Title: Mus musculus Ppp1r14c Protein phosphatase 1 regulatory subunit 14C [Q8R4S0]

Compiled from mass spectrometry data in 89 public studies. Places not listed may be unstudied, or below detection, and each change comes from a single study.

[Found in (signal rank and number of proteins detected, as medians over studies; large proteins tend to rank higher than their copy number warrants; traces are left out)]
quadriceps muscle	no. 930 of 3100 (3 studies, 750 to 1200)
heart	no. 1200 of 4200 (22 studies, middle half 1000 to 2100)
left atrium	no. 1400 of 5300 (2 studies, 810 to 2000)
skeletal muscle	no. 1300 of 4200 (6 studies, 970 to 2500)
Hoxb8 progenitor cells	no. 1400 of 4800 (1 study)
right ventricle	no. 1500 of 4800 (4 studies, 1200 to 2000)
gastrocnemius muscle	no. 1300 of 3400 (4 studies, 1100 to 1900)
right atrium	no. 1700 of 5500 (2 studies, 780 to 2500)
alveolar type 2 cells	no. 1400 of 3700 (1 study)
heart left ventricle	no. 1300 of 3200 (2 studies, 1100 to 1600)
cortex	no. 1900 of 6700 (1 study)
tibialis anterior muscle	no. 1200 of 2400 (2 studies, 760 to 1600)
hippocampal neurons	no. 2200 of 8000 (1 study)
left ventricle	no. 1700 of 4800 (5 studies, 1300 to 2200)
cortical neurons	no. 2100 of 6000 (5 studies, 1500 to 3500)
C2C12 myotubes	no. 2000 of 3600 (1 study)
hypothalamus	no. 2700 of 6700 (4 studies, 1000 to 3900)
heart infarct border zone	no. 1900 of 2900 (1 study)
lung	no. 2800 of 6300 (11 studies, middle half 2400 to 3700)
γδT17 cells	no. 2800 of 6100 (1 study)
cerebellum	no. 2800 of 5700 (4 studies, 1500 to 4600)
soleus muscle	no. 2600 of 4700 (2 studies, 2300 to 2800)
olfactory bulb	no. 2300 of 3600 (1 study)
muscle	no. 2400 of 3500 (1 study)
hippocampus	no. 3500 of 6700 (7 studies, 1500 to 4100)
cardiac outflow tract	no. 3400 of 6200 (1 study)
hematopoietic progenitor cells	no. 3900 of 6600 (1 study)
embryonic cerebral cortex	no. 3500 of 5300 (1 study)
cerebral cortex	no. 4100 of 6900 (2 studies)
muscle stem cells	no. 4100 of 6900 (1 study)
spinal cord stem cell cultures	no. 5000 of 7700 (1 study)
thalamus	no. 6100 of 8800 (1 study)

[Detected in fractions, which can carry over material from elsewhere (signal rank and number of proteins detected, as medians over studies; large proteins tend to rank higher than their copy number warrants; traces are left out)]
cortical neuron neurites, neurites	no. 720 of 4500 (1 study)
frontal cortex, synaptosomes	no. 730 of 3000 (1 study)
cortical neuron soma, soma	no. 1500 of 5800 (1 study)

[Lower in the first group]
brain of C57BL/6J mice; 4 weeks vs 1 week of age: 2.6x (n=9)
C2C12 mouse myotubes; sorafenib vs DMSO: quantified only in DMSO control (n=3)
gastrocnemius muscle of adult male mice; COX10 knockout vs wild type: 2.2x (n=3)
heart of young mice; cardiac-specific Cox10 knockout vs wild type: 1.8x (n=5)
neutrophils differentiated from mouse Hoxb8 cells for 4 days vs mouse Hoxb8 cell-derived progenitors, before differentiation; day 4 neutrophils vs day 0 progenitors, control cells: quantified only in d0 control (n=3)
left ventricle of adult mice; chronic hypoxia added to high-fat diet and L-NAME vs high-fat diet and L-NAME alone: 1.7x (n=5)
lung of adult C57BL/6J mice; bleomycin (21 days) vs PBS, in wild type: 1.5x (n=3)
right ventricle of mice; Pkp2 conditional knockout vs control: 1.5x (n=5)
right ventricle of male C57BL/6J mice; old (20 months) vs young (3 months): 1.9x (n=5)
right ventricle of adult mice; high-fat diet, L-NAME and chronic hypoxia vs standard chow diet: 1.7x (n=4)
right ventricle of adult mice; chronic hypoxia added to high-fat diet and L-NAME vs high-fat diet and L-NAME alone: 1.7x (n=5)
skeletal muscle of C57BL/6N mice; CAG-TFAM overexpression vs control: 2.4x (n=4)

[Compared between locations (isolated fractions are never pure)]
Mus musculus; brain capillary fraction vs whole brain lysate: quantified only in whole brain (n=4)
Mus musculus nuclear extract; lung vs liver, ZT7: quantified only in Lung ZT7 (n=3)
heart tissue of mice; right atrium vs right ventricle: 1.5x lower (n=3)

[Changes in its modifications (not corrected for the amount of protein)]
S33 phosphorylation (Q8R4S0): hippocampus of adult male C57BL/6N mice; pilocarpine-induced status epilepticus vs mock treatment, both 4 h after, diazepam given to both: 1.3x lower (n=4)